## A0A8V0ZTG3, Death domain-containing protein in Gallus gallus

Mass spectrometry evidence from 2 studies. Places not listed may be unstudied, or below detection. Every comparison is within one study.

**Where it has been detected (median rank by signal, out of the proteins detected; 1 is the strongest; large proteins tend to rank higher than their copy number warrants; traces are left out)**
* DT40 cells | rank 980 of 4100 (1 study)
* brain | rank 3000 of 6300 (1 study)

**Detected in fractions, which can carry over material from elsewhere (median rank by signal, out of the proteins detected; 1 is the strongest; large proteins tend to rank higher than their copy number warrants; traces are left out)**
* DT40 cells, chromatin | rank 290 of 4200 (1 study)